# Proteins of unstimulated whole saliva from healthy children, human and oral bacterial [1-375 of 1125]

Unstimulated whole saliva was collected by passive drool in mid-morning, after an hour without food or drink, from children without gingivitis, oral inflammation, systemic disease or medication. These children were the matched healthy controls in a study of molar-incisor hypomineralization, a developmental enamel defect of the first permanent molars and incisors. Spectra were searched against a saliva-specific database that covers both human and oral microbial proteins, so the list mixes host and bacterial proteins.

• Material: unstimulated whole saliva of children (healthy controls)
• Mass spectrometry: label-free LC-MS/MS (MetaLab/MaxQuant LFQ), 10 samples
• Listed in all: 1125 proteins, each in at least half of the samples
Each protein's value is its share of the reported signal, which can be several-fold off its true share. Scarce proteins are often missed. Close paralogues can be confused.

1. KRT13 (Keratin, type I cytoskeletal 13) [P13646] [15%]
2. KRT4 (Keratin, type II cytoskeletal 4) [P19013] [13%]
3. AMY1A/AMY1C/AMY1B (Alpha-amylase 1A) [P0DUB6] [12%]
4. KRT6A (Keratin, type II cytoskeletal 6A) [P02538] [8.6%]
5. ALB (Albumin) [P02768] [4.7%]
6. IGHA1 (Immunoglobulin heavy constant alpha 1) [P01876] [3.6%]
7. PIP (Prolactin-inducible protein) [P12273] [2.1%]
8. KRT14 (Keratin, type I cytoskeletal 14) [P02533] [2.1%]
9. MUC5B (Mucin-5B) [Q9HC84] [2.1%]
10. KRT5 (Keratin, type II cytoskeletal 5) [P13647] [1.9%]
11. PIGR (Polymeric immunoglobulin receptor) [P01833] [1.7%]
12. ZG16B (Pancreatic adenocarcinoma up-regulated factor) [Q96DA0] [1.6%]
13. ACTB (Actin, cytoplasmic 1) [P60709] [1.5%]
14. CST4 (Cystatin-S) [P01036] [1.4%]
15. DEFA3/DEFA1 (Neutrophil defensin 3) [P59666] [1.1%]
16. LYZ (Lysozyme C) [P61626] [1.1%]
17. IGHG1 (Immunoglobulin gamma-1 heavy chain) [P0DOX5] [0.94%]
18. KRT16 (Keratin, type I cytoskeletal 16) [P08779] [0.92%]
19. P0DOX7 (Immunoglobulin kappa light chain) [0.88%]
20. LTF (Lactotransferrin) [P02788] [0.87%]
21. S100A8 (Protein S100-A8) [P05109] [0.86%]
22. TF (Serotransferrin) [P02787] [0.86%]
23. ANXA1 (Annexin A1) [P04083] [0.85%]
24. KRT76 (Keratin, type II cytoskeletal 2 oral) [Q01546] [0.77%]
25. S100A9 (Protein S100-A9) [P06702] [0.63%]
26. CA6 (Carbonic anhydrase 6) [P23280] [0.58%]
27. P0DOX2 (Immunoglobulin alpha-2 heavy chain) [0.55%]
28. JCHAIN (Immunoglobulin J chain) [P01591] [0.46%]
29. CSTB (Cystatin-B) [P04080] [0.43%]
30. IGLL5/IGLC1 (Immunoglobulin lambda-1 light chain) [P0DOX8] [0.43%]
31. DMBT1 (Scavenger receptor cysteine-rich domain-containing protein DMBT1) [Q9UGM3] [0.41%]
32. KRT19 (Keratin, type I cytoskeletal 19) [P08727] [0.36%]
33. CST1 (Cystatin-SN) [P01037] [0.34%]
34. LEG1 (Protein LEG1 homolog) [Q6P5S2] [0.34%]
35. AZGP1 (Zinc-alpha-2-glycoprotein) [P25311] [0.32%]
36. A2M (Alpha-2-macroglobulin) [P01023] [0.31%]
37. TGM3 (Protein-glutamine gamma-glutamyltransferase E) [Q08188] [0.31%]
38. A2ML1 (Alpha-2-macroglobulin-like protein 1) [A8K2U0] [0.28%]
39. GAPDH (Glyceraldehyde-3-phosphate dehydrogenase) [P04406] [0.27%]
40. LCN1 (Lipocalin-1) [P31025] [0.27%]
41. KRT6C (Keratin, type II cytoskeletal 6C) [P48668] [0.25%]
42. HSPB1 (Heat shock protein beta-1) [P04792] [0.25%]
43. CRNN (Cornulin) [Q9UBG3] [0.24%]
44. KRT78 (Keratin, type II cytoskeletal 78) [Q8N1N4] [0.24%]
45. IGLC2/IGLC3 (Immunoglobulin lambda constant 2) [P0DOY2] [0.23%]
46. TXN (Thioredoxin) [P10599] [0.23%]
47. CST5 (Cystatin-D) [P28325] [0.22%]
48. IGHM (Immunoglobulin heavy constant mu) [P01871] [0.22%]
49. SEQF2613_01365 (DNA gyrase subunit A) [0.21%, detected in 9 of 10]
50. IGKC (Immunoglobulin kappa constant) [P01834] [0.21%]
51. ANXA2/ANXA2P2 (Annexin A2) [P07355] [0.2%]
52. IGHG4 (Immunoglobulin heavy constant gamma 4) [P01861] [0.17%]
53. SPRR3 (Small proline-rich protein 3) [Q9UBC9] [0.16%]
54. C3 (Complement C3) [P01024] [0.16%]
55. CRISP3 (Cysteine-rich secretory protein 3) [P54108] [0.15%]
56. CST2 (Cystatin-SA) [P09228] [0.14%]
57. FCGBP (IgGFc-binding protein) [Q9Y6R7] [0.14%]
58. KRT3 (Keratin, type II cytoskeletal 3) [P12035] [0.14%]
59. HP (Haptoglobin) [P00738] [0.12%]
60. ACTA1/ACTC1/ACTG2/… (Actin, alpha skeletal muscle) [P68133] [0.11%]
61. SEQF2607_01273 (Phenylalanine--tRNA ligase alpha subunit) [0.11%]
62. SFN (14-3-3 protein sigma) [P31947] [0.11%]
63. ENO1 (Alpha-enolase) [P06733] [0.11%]
64. SEQF1588_00859 (Formate acetyltransferase) [0.11%, detected in 7 of 10]
65. EEF1A1/EEF1A1P5/EEF1A2 (Elongation factor 1-alpha 1) [P68104] [0.1%]
66. LPO (Lactoperoxidase) [P22079] [0.1%]
67. BPIFA2 (BPI fold-containing family A member 2) [Q96DR5] [0.1%]
68. SERPINB1 (Leukocyte elastase inhibitor) [P30740] [0.1%]
69. KRT2 (Keratin, type II cytoskeletal 2 epidermal) [P35908] [0.1%]
70. FGG (Fibrinogen gamma chain) [P02679] [0.1%]
71. KRT6B (Keratin, type II cytoskeletal 6B) [P04259] [0.1%]
72. SEQF2477_01779 (Formate acetyltransferase) [0.099%, detected in 9 of 10]
73. IGHG2 (Immunoglobulin heavy constant gamma 2) [P01859] [0.097%]
74. KRT17 (Keratin, type I cytoskeletal 17) [Q04695] [0.093%]
75. PFN1 (Profilin-1) [P07737] [0.092%]
76. ALDOA (Fructose-bisphosphate aldolase A) [P04075] [0.09%]
77. FABP5 (Fatty acid-binding protein 5) [Q01469] [0.09%]
78. DSP (Desmoplakin) [P15924] [0.088%]
79. SEQF1666_00049 (Phosphoglycerate kinase) [0.088%, detected in 8 of 10]
80. SEQF2887_02085 (Lysostaphin) [0.086%, detected in 9 of 10]
81. SEQF1800_00216 (Elongation factor Tu) [0.08%]
82. YWHAZ (14-3-3 protein zeta/delta) [Q5R651] [0.08%]
83. ELANE (Neutrophil elastase) [P08246] [0.075%]
84. ACTN4 (Alpha-actinin-4) [O43707] [0.074%]
85. PKM (Pyruvate kinase PKM) [P14618] [0.071%]
86. LGALS7 (Galectin-7) [P47929] [0.071%]
87. IL1RN (Interleukin-1 receptor antagonist protein) [P18510] [0.07%]
88. FGB (Fibrinogen beta chain) [P02675] [0.068%]
89. UBA52/RPS27A/UBB/… (Ubiquitin-ribosomal protein eL40 fusion protein) [P62987] [0.066%]
90. CSTA (Cystatin-A) [P01040] [0.065%]
91. MYH9 (Myosin-9) [P35579] [0.064%]
92. BPIFB1 (BPI fold-containing family B member 1) [Q8TDL5] [0.063%]
93. HSPA1B/HSPA1A (Heat shock 70 kDa protein 1B) [P0DMV9] [0.06%]
94. TPI1 (Triosephosphate isomerase) [P60174] [0.059%]
95. PGK1 (Phosphoglycerate kinase 1) [P00558] [0.057%]
96. IGKV3-20 (Immunoglobulin kappa variable 3-20) [P01619] [0.056%]
97. H3-7 (Histone H3-7) [Q5TEC6] [0.053%]
98. KRT9 (Keratin, type I cytoskeletal 9) [P35527] [0.052%]
99. CTSG (Cathepsin G) [P08311] [0.052%]
100. IGKV2D-40/IGKV2-40/IGKV2D-28/… (Immunoglobulin kappa variable 2D-40) [P01614] [0.052%]
101. H4C1 (Histone H4) [P62805] [0.052%]
102. IGHG3 (Immunoglobulin heavy constant gamma 3) [P01860] [0.051%]
103. DSG1 (Desmoglein-1) [Q02413] [0.05%]
104. PPIA (Peptidyl-prolyl cis-trans isomerase A) [P62937] [0.049%]
105. PRDX1 (Peroxiredoxin-1) [Q06830] [0.047%]
106. TKT (Transketolase) [P29401] [0.047%]
107. TUBA1B (Tubulin alpha-1B chain) [P68363] [0.046%]
108. KLK1 (Kallikrein-1) [P06870] [0.045%]
109. SLPI (Antileukoproteinase) [P03973] [0.044%]
110. DSG3 (Desmoglein-3) [P32926] [0.044%]
111. HBB (Hemoglobin subunit beta) [P68871] [0.044%]
112. BPIFB2 (BPI fold-containing family B member 2) [Q8N4F0] [0.044%]
113. TUBB4B/TUBB4A (Tubulin beta-4B chain) [P68371] [0.043%]
114. GSN (Gelsolin) [P06396] [0.042%]
115. PRTN3 (Myeloblastin) [P24158] [0.042%]
116. FLG (Filaggrin) [P20930] [0.041%]
117. HPX (Hemopexin) [P02790] [0.041%]
118. P4HB (Protein disulfide-isomerase) [P07237] [0.04%]
119. SEQF3588_00343 (hypothetical protein) [0.04%, detected in 9 of 10]
120. LMNA (Prelamin-A/C) [P02545] [0.04%]
121. SERPINA1 (Alpha-1-antitrypsin) [P01009] [0.039%]
122. PPL (Periplakin) [O60437] [0.038%]
123. HSPA8 (Heat shock cognate 71 kDa protein) [P11142] [0.038%]
124. CFL1 (Cofilin-1) [P23528] [0.038%]
125. MPO (Myeloperoxidase) [P05164] [0.037%]
126. VIM (Vimentin) [P08670] [0.036%]
127. ANXA3 (Annexin A3) [P12429] [0.034%]
128. SEQF2697_01615 (putative NTE family protein) [0.033%, detected in 6 of 10]
129. HSPA5 (Endoplasmic reticulum chaperone BiP) [P11021] [0.033%]
130. AZU1 (Azurocidin) [P20160] [0.033%]
131. TIMP1 (Metalloproteinase inhibitor 1) [P01033] [0.032%]
132. ECM1 (Extracellular matrix protein 1) [Q16610] [0.032%]
133. PGD (6-phosphogluconate dehydrogenase, decarboxylating) [P52209] [0.032%]
134. GSTP1 (Glutathione S-transferase P) [P09211] [0.031%]
135. CST3 (Cystatin-C) [P01034] [0.03%]
136. LDHA (L-lactate dehydrogenase A chain) [P00338] [0.03%]
137. LGALS3BP (Galectin-3-binding protein) [Q08380] [0.03%]
138. SERPINB3 (Serpin B3) [P29508] [0.03%]
139. LCP1 (Plastin-2) [P13796] [0.029%]
140. RHCG (Ammonium transporter Rh type C) [Q9UBD6] [0.029%]
141. CORO1A (Coronin-1A) [P31146] [0.029%]
142. SEQF1934_00175 (DNA-directed RNA polymerase subunit beta) [0.028%]
143. HBA1 (Hemoglobin subunit alpha) [P69905] [0.028%]
144. FGA (Fibrinogen alpha chain) [P02671] [0.027%]
145. B2M (Beta-2-microglobulin) [P61769] [0.027%]
146. FLNA (Filamin-A) [P21333] [0.026%]
147. HSP90AA1 (Heat shock protein HSP 90-alpha) [P07900] [0.026%]
148. EEF2 (Elongation factor 2) [P13639] [0.025%]
149. DSC2 (Desmocollin-2) [Q02487] [0.025%]
150. MSN (Moesin) [P26038] [0.025%]
151. TGM1 (Protein-glutamine gamma-glutamyltransferase K) [P22735] [0.025%]
152. C4B/C4A (Complement C4-B) [P0C0L5] [0.024%]
153. GPI (Glucose-6-phosphate isomerase) [P06744] [0.023%]
154. PRDX6 (Peroxiredoxin-6) [P30041] [0.023%]
155. LCN2 (Neutrophil gelatinase-associated lipocalin) [P80188] [0.023%]
156. KRT15 (Keratin, type I cytoskeletal 15) [P19012] [0.022%]
157. H2BC13/H2BC14/H2BC15/… (Histone H2B type 1-L) [Q99880] [0.021%]
158. SEQF1039_00824 (Elongation factor Tu) [0.021%]
159. GBP6 (Guanylate-binding protein 6) [Q6ZN66] [0.021%]
160. IGHV4-34/IGHV4-59/IGHV4-38-2/… (Immunoglobulin heavy variable 4-34) [P06331] [0.021%]
161. APOA1 (Apolipoprotein A-I) [P02647] [0.021%]
162. TFF3 (Trefoil factor 3) [Q07654] [0.02%]
163. SEQF2430_00268 (Fimbrial subunit type 1) [0.02%]
164. CFH (Complement factor H) [P08603] [0.02%]
165. ACTR3 (Actin-related protein 3) [P61158] [0.02%]
166. PGAM1 (Phosphoglycerate mutase 1) [P18669] [0.019%]
167. SEQF2603_03164 (Tyrosine recombinase XerC) [0.019%, detected in 8 of 10]
168. LTA4H (Leukotriene A-4 hydrolase) [P09960] [0.019%]
169. ATP5F1A (ATP synthase F(1) complex subunit alpha, mitochondrial) [P25705] [0.019%]
170. CAP1 (Adenylyl cyclase-associated protein 1) [Q01518] [0.018%]
171. ARPC2 (Actin-related protein 2/3 complex subunit 2) [O15144] [0.018%]
172. SERPINB5 (Serpin B5) [P36952] [0.018%]
173. CALML3 (Calmodulin-like protein 3) [P27482] [0.017%]
174. SEQF1698_00046 (S-layer protein SlpA) [0.017%]
175. MNDA (Myeloid cell nuclear differentiation antigen) [P41218] [0.017%]
176. RAC2 (Ras-related C3 botulinum toxin substrate 2) [P15153] [0.017%]
177. G6PD (Glucose-6-phosphate 1-dehydrogenase) [P11413] [0.017%]
178. IGKV3-11/IGKV3D-11 (Immunoglobulin kappa variable 3-11) [P04433] [0.017%, detected in 8 of 10]
179. MYL6 (Myosin light polypeptide 6) [P60660] [0.016%]
180. SEQF1932_01437 (Aspartate--tRNA ligase) [0.016%, detected in 8 of 10]
181. WDR1 (WD repeat-containing protein 1) [O75083] [0.016%]
182. MMP9 (Matrix metalloproteinase-9) [P14780] [0.016%]
183. SEQF2679_01929 (Outer membrane protein 41) [0.016%]
184. JUP (Junction plakoglobin) [P14923] [0.016%]
185. ERO1A (ERO1-like protein alpha) [Q96HE7] [0.016%]
186. SEQF2334_01329 (Glyceraldehyde-3-phosphate dehydrogenase) [0.016%, detected in 9 of 10]
187. SCEL (Sciellin) [O95171] [0.016%]
188. CP (Ceruloplasmin) [P00450] [0.015%]
189. S100A11 (Protein S100-A11) [P31949] [0.015%]
190. ARF3/ARF1 (ADP-ribosylation factor 3) [P61204] [0.015%]
191. LGALS3 (Galectin-3) [P17931] [0.015%]
192. SEQF1918_00108 (S-layer protein SlpA) [0.015%]
193. SEQF3043_01927 (Modulator of FtsH protease HflK) [0.014%]
194. SEQF3153_00731 (Elongation factor Tu) [0.014%]
195. CDC42 (Cell division control protein 42 homolog) [P60953] [0.014%]
196. ACTR2 (Actin-related protein 2) [P61160] [0.014%]
197. CTSD (Cathepsin D) [P07339] [0.014%]
198. ARPC1B (Actin-related protein 2/3 complex subunit 1B) [O15143] [0.014%]
199. SEQF2142_01629 (Major outer membrane protein P.IB) [0.014%]
200. IGHV3-72 (Immunoglobulin heavy variable 3-72) [A0A0B4J1Y9] [0.014%, detected in 9 of 10]
201. KLK10 (Kallikrein-10) [O43240] [0.014%]
202. CLTC (Clathrin heavy chain 1) [Q00610] [0.014%]
203. IGHV3-43D/IGHV3-9 (Immunoglobulin heavy variable 3-43D) [P0DP04] [0.013%]
204. IGHV1-69 (Immunoglobulin heavy variable 1-69) [P01742] [0.013%]
205. SPRR1B (Cornifin-B) [P22528] [0.013%]
206. RHOA/RHOC (Transforming protein RhoA) [P61586] [0.013%]
207. BPI (Bactericidal permeability-increasing protein) [P17213] [0.013%]
208. NUCB2 (Nucleobindin-2) [P80303] [0.013%]
209. YWHAE (14-3-3 protein epsilon) [P62258] [0.013%]
210. EZR (Ezrin) [P15311] [0.013%]
211. KRT73 (Keratin, type II cytoskeletal 73) [Q86Y46] [0.013%]
212. CAT (Catalase) [P04040] [0.013%]
213. IVL (Involucrin) [P07476] [0.013%]
214. IGHV5-51 (Immunoglobulin heavy variable 5-51) [A0A0C4DH38] [0.013%]
215. ORM1 (Alpha-1-acid glycoprotein 1) [P02763] [0.013%]
216. GNAI2 (Guanine nucleotide-binding protein G(i) subunit alpha-2) [P04899] [0.012%]
217. PYGL (Glycogen phosphorylase, liver form) [P06737] [0.012%]
218. ARHGDIB (Rho GDP-dissociation inhibitor 2) [P52566] [0.012%]
219. ITGB2 (Integrin beta-2) [P05107] [0.012%]
220. AHNAK (Neuroblast differentiation-associated protein AHNAK) [Q09666] [0.012%]
221. CD9 (CD9 antigen) [P21926] [0.012%]
222. PRDX4 (Peroxiredoxin-4) [Q13162] [0.012%]
223. ALDH3A1 (Aldehyde dehydrogenase, dimeric NADP-preferring) [P30838] [0.012%]
224. NME2/NME2P1 (Nucleoside diphosphate kinase B) [P22392] [0.012%]
225. HSP90AB1 (Heat shock protein HSP 90-beta) [P08238] [0.012%]
226. EVPL (Envoplakin) [Q92817] [0.012%]
227. SEQF2705_00310 (Elongation factor Tu) [0.012%]
228. GDI2 (Rab GDP dissociation inhibitor beta) [P50395] [0.011%]
229. AHSG (Alpha-2-HS-glycoprotein) [P02765] [0.011%]
230. CAPN1 (Calpain-1 catalytic subunit) [P07384] [0.011%]
231. SERPINA3 (Alpha-1-antichymotrypsin) [P01011] [0.011%]
232. ADH7 (All-trans-retinol dehydrogenase [NAD(+)] ADH7) [P40394] [0.011%]
233. IGLV3-21/IGLV3-9/IGLV3-12 (Immunoglobulin lambda variable 3-21) [P80748] [0.011%]
234. TCN1 (Transcobalamin-1) [P20061] [0.011%]
235. PRDX2 (Peroxiredoxin-2) [P32119] [0.011%]
236. SERPINB13 (Serpin B13) [Q9UIV8] [0.011%]
237. SEQF2450_00499 (Glyceraldehyde-3-phosphate dehydrogenase) [0.011%]
238. RAB1B (Ras-related protein Rab-1B) [Q9H0U4] [0.011%]
239. CALR (Calreticulin) [P27797] [0.011%]
240. ATP5F1B (ATP synthase F(1) complex subunit beta, mitochondrial) [P06576] [0.011%]
241. MDH2 (Malate dehydrogenase, mitochondrial) [P40926] [0.011%]
242. SEQF3063_02397 (Outer membrane protein 41) [0.011%]
243. EIF5A/EIF5A2/EIF5AL1 (Eukaryotic translation initiation factor 5A-1) [P63241] [0.01%]
244. SEQF2686_01040 (Phosphoenolpyruvate carboxykinase (ATP)) [0.01%]
245. SEQF2976_00825 (Elongation factor Tu 2) [0.01%]
246. SEQF2752_00613 (Flagellar filament 31 kDa core protein) [0.01%, detected in 8 of 10]
247. IGHV4-28 (Immunoglobulin heavy variable 4-28) [A0A0C4DH34] [0.01%, detected in 9 of 10]
248. CRYAB (Alpha-crystallin B chain) [P02511] [0.01%]
249. RNH1 (Ribonuclease inhibitor) [P13489] [0.01%]
250. CLIC1 (Chloride intracellular channel protein 1) [O00299] [0.01%]
251. SEQF2753_02445 (Regulatory protein AsnC) [0.01%]
252. SEQF2840_01310 (hypothetical protein) [0.01%]
253. RAN (GTP-binding nuclear protein Ran) [P62826] [0.0098%]
254. SEQF3580_00711 (Elongation factor Tu) [0.0097%]
255. SEQF1504_01973 (Glyceraldehyde-3-phosphate dehydrogenase A) [0.0097%, detected in 8 of 10]
256. PPIB (Peptidyl-prolyl cis-trans isomerase B) [P23284] [0.0096%]
257. SEQF2733_02189 (Phosphoribosylformylglycinamidine synthase) [0.0096%, detected in 6 of 10]
258. IQGAP1 (Ras GTPase-activating-like protein IQGAP1) [P46940] [0.0095%]
259. SEQF2555_00829 (hypothetical protein) [0.0094%, detected in 9 of 10]
260. SEQF2430_00365 (Enolase) [0.0094%]
261. GRN (Progranulin) [P28799] [0.0094%]
262. P0DOX6 (Immunoglobulin mu heavy chain) [0.0093%, detected in 8 of 10]
263. CLCA4 (Calcium-activated chloride channel regulator 4) [Q14CN2] [0.0093%]
264. TALDO1 (Transaldolase) [P37837] [0.0093%]
265. S100A14 (Protein S100-A14) [Q9HCY8] [0.0091%]
266. SEQF2922_00948 (Glyceraldehyde-3-phosphate dehydrogenase) [0.0089%]
267. SPARCL1 (SPARC-like protein 1) [Q14515] [0.0089%]
268. SEQF3178_02048 (Enolase) [0.0088%, detected in 7 of 10]
269. MUC7 (Mucin-7) [Q8TAX7] [0.0087%]
270. ACTN1 (Alpha-actinin-1) [P12814] [0.0086%]
271. VDAC2 (Non-selective voltage-gated ion channel VDAC2) [P45880] [0.0086%]
272. SERPINC1 (Antithrombin-III) [P01008] [0.0084%]
273. GNB2 (Guanine nucleotide-binding protein G(I)/G(S)/G(T) subunit beta-2) [P62879] [0.0084%]
274. IGHV3-74/IGHV3-53/IGHV3-66 (Immunoglobulin heavy variable 3-74) [A0A0B4J1X5] [0.0084%]
275. SEQF2790_01644 (DNA-directed RNA polymerase subunit beta) [0.0082%, detected in 9 of 10]
276. SEQF2941_00998 (Outer membrane porin protein) [0.0082%, detected in 9 of 10]
277. IGLV3-10 (Immunoglobulin lambda variable 3-10) [A0A075B6K4] [0.0081%, detected in 9 of 10]
278. IGHV1-18 (Immunoglobulin heavy variable 1-18) [A0A0C4DH31] [0.0081%]
279. SEQF3178_00369 (hypothetical protein) [0.008%, detected in 8 of 10]
280. IGKV2-30 (Immunoglobulin kappa variable 2-30) [P06310] [0.008%]
281. APOH (Beta-2-glycoprotein 1) [P02749] [0.0079%]
282. ARHGDIA (Rho GDP-dissociation inhibitor 1) [P52565] [0.0079%]
283. PDCD6IP (Programmed cell death 6-interacting protein) [Q8WUM4] [0.0077%]
284. YWHAQ (14-3-3 protein theta) [P27348] [0.0076%]
285. CAPG (Macrophage-capping protein) [P40121] [0.0076%]
286. GC (Vitamin D-binding protein) [P02774] [0.0075%]
287. PLS3 (Plastin-3) [P13797] [0.0074%]
288. SEQF2974_00735 (Outer membrane protein P5) [0.0074%, detected in 8 of 10]
289. CAST (Calpastatin) [P20810] [0.0074%]
290. PLG (Plasminogen) [P00747] [0.0074%]
291. SEQF1881_01643 (Toxin A) [0.0073%, detected in 9 of 10]
292. TRIM29 (Tripartite motif-containing protein 29) [Q14134] [0.0073%]
293. PEBP1 (Phosphatidylethanolamine-binding protein 1) [P30086] [0.0072%]
294. SEQF3178_02037 (hypothetical protein) [0.0072%, detected in 6 of 10]
295. PADI4 (Protein-arginine deiminase type-4) [Q9UM07] [0.0072%]
296. TMPRSS11B (Transmembrane protease serine 11B) [Q86T26] [0.0071%]
297. TUBA4A (Tubulin alpha-4A chain) [P68366] [0.0071%]
298. VCP (Transitional endoplasmic reticulum ATPase) [P55072] [0.0071%]
299. SPRR2A (Small proline-rich protein 2A) [P35326] [0.0071%]
300. KRT83 (Keratin, type II cuticular Hb3) [P78385] [0.0069%, detected in 9 of 10]
301. SEQF2918_00043 (Trigger factor) [0.0068%, detected in 8 of 10]
302. HMGB2 (High mobility group protein B2) [P26583] [0.0068%]
303. STOM (Stomatin) [P27105] [0.0067%]
304. C4BPA (C4b-binding protein alpha chain) [P04003] [0.0066%]
305. PKP1 (Plakophilin-1) [Q13835] [0.0066%]
306. CFB (Complement factor B) [P00751] [0.0065%]
307. TMPRSS11D (Transmembrane protease serine 11D) [O60235] [0.0064%]
308. ZNF185 (Zinc finger protein 185) [O15231] [0.0064%]
309. RAB11A/RAB11B (Ras-related protein Rab-11A) [P62491] [0.0064%]
310. ARPC4 (Actin-related protein 2/3 complex subunit 4) [P59998] [0.0063%]
311. SEQF1663_00825 (Elongation factor Tu) [0.0063%, detected in 9 of 10]
312. YWHAB (14-3-3 protein beta/alpha) [P31946] [0.0063%]
313. RPS4X (Small ribosomal subunit protein eS4, X isoform) [P62701] [0.0062%]
314. KNG1 (Kininogen-1) [P01042] [0.0061%]
315. SBSN (Suprabasin) [Q6UWP8] [0.0061%]
316. CAPNS1 (Calpain small subunit 1) [P04632] [0.006%]
317. SEQF2920_00632 (Glyceraldehyde-3-phosphate dehydrogenase) [0.006%, detected in 9 of 10]
318. SEQF1979_01623 (Formate acetyltransferase) [0.0059%, detected in 8 of 10]
319. CANX (Calnexin) [P27824] [0.0059%]
320. NPEPPS/NPEPPSL1 (Puromycin-sensitive aminopeptidase) [P55786] [0.0059%]
321. IL36A (Interleukin-36 alpha) [Q9UHA7] [0.0059%]
322. UBA1 (Ubiquitin-like modifier-activating enzyme 1) [P22314] [0.0058%]
323. VDAC1 (Non-selective voltage-gated ion channel VDAC1) [P21796] [0.0057%]
324. KLK13 (Kallikrein-13) [Q9UKR3] [0.0057%]
325. IGLV1-51 (Immunoglobulin lambda variable 1-51) [P01701] [0.0057%, detected in 7 of 10]
326. SEQF2686_00805 (Enolase) [0.0057%, detected in 9 of 10]
327. RPS20 (Small ribosomal subunit protein uS10) [P60866] [0.0056%]
328. SEQF1175_02279 (Hybrid peroxiredoxin hyPrx5) [0.0056%, detected in 9 of 10]
329. AHCY (Adenosylhomocysteinase) [P23526] [0.0056%]
330. ANXA11 (Annexin A11) [P50995] [0.0056%]
331. HSP90B1 (Endoplasmin) [P14625] [0.0056%]
332. SEQF3178_01833 (Outer membrane protein A) [0.0056%, detected in 5 of 10]
333. SEQF2461_00272 (Glyceraldehyde-3-phosphate dehydrogenase A) [0.0055%]
334. APOB (Apolipoprotein B-100) [P04114] [0.0055%]
335. MIF (Macrophage migration inhibitory factor) [P14174] [0.0055%]
336. SEQF3153_01583 (hypothetical protein) [0.0054%, detected in 7 of 10]
337. TTR (Transthyretin) [P02766] [0.0053%]
338. LMNB1 (Lamin-B1) [P20700] [0.0052%]
339. SEQF2430_00673 (Glyceraldehyde-3-phosphate dehydrogenase 2) [0.0052%]
340. SH3BGRL3 (SH3 domain-binding glutamic acid-rich-like protein 3) [Q9H299] [0.0052%]
341. CYBB (NADPH oxidase 2) [P04839] [0.0051%]
342. TPT1 (Translationally-controlled tumor protein) [P13693] [0.0051%]
343. CTSB (Cathepsin B) [P07858] [0.005%]
344. NCCRP1 (F-box only protein 50) [Q6ZVX7] [0.005%]
345. PDIA3 (Protein disulfide-isomerase A3) [P30101] [0.005%]
346. CDH1 (Cadherin-1) [P12830] [0.0049%]
347. NAMPT (Nicotinamide phosphoribosyltransferase) [P43490] [0.0049%]
348. IDH2 (Isocitrate dehydrogenase [NADP], mitochondrial) [P48735] [0.0049%]
349. SEQF1899_01834 (Elongation factor Tu) [0.0048%, detected in 8 of 10]
350. LDHB (L-lactate dehydrogenase B chain) [P07195] [0.0048%]
351. PLTP (Phospholipid transfer protein) [P55058] [0.0048%]
352. SEQF1685_01499 (S-layer protein SlpA) [0.0048%]
353. HSPA4 (Heat shock 70 kDa protein 4) [P34932] [0.0047%]
354. PERP (p53 apoptosis effector related to PMP-22) [Q96FX8] [0.0046%, detected in 9 of 10]
355. EPS8L1 (Epidermal growth factor receptor kinase substrate 8-like protein 1) [Q8TE68] [0.0046%]
356. PNP (Purine nucleoside phosphorylase) [P00491] [0.0046%]
357. VAT1 (Synaptic vesicle membrane protein VAT-1 homolog) [Q99536] [0.0046%]
358. ITGAM (Integrin alpha-M) [P11215] [0.0046%]
359. KLK12 (Kallikrein-12) [Q9UKR0] [0.0045%, detected in 7 of 10]
360. HRG (Histidine-rich glycoprotein) [P04196] [0.0045%]
361. RNASE4 (Ribonuclease 4) [P34096] [0.0044%]
362. SEQF2461_02106 (Elongation factor Tu) [0.0044%, detected in 8 of 10]
363. SEQF3063_01768 (Outer membrane protein SusE) [0.0044%, detected in 9 of 10]
364. CAMP (Cathelicidin antimicrobial peptide) [P49913] [0.0044%]
365. SEQF2811_01269 (putative oxidoreductase YjmC) [0.0043%, detected in 8 of 10]
366. SEQF2812_01945 (hypothetical protein) [0.0043%, detected in 9 of 10]
367. ALDOC (Fructose-bisphosphate aldolase C) [P09972] [0.0043%]
368. TPM3 (Tropomyosin alpha-3 chain) [P06753] [0.0042%]
369. SEQF2682_01839 (Glyceraldehyde-3-phosphate dehydrogenase A) [0.0042%]
370. S100A2 (Protein S100-A2) [P29034] [0.0042%]
371. IGLV3-19 (Immunoglobulin lambda variable 3-19) [P01714] [0.0042%, detected in 8 of 10]
372. FN1 (Fibronectin) [P02751] [0.0042%]
373. CTSC (Dipeptidyl peptidase 1) [P53634] [0.0042%]
374. PSMA6 (Proteasome subunit alpha type-6) [P60900] [0.0041%, detected in 9 of 10]
375. S100A7/S100A7A (Protein S100-A7) [P31151] [0.0041%]

Keratins 13 and 4, typical of the non-keratinized lining of the mouth, rank near the top with salivary amylase, which reflects the many epithelial cells shed into whole saliva. Secretory immunoglobulin A components (IGHA1, the polymeric immunoglobulin receptor, J chain), cystatins, MUC5B and prolactin-inducible protein mark glandular secretion, while neutrophil defensins and S100A8/A9 come from leukocytes in the mouth, and albumin and serotransferrin leak in from plasma. The bacterial proteins that were detected sit far below the abundant host proteins.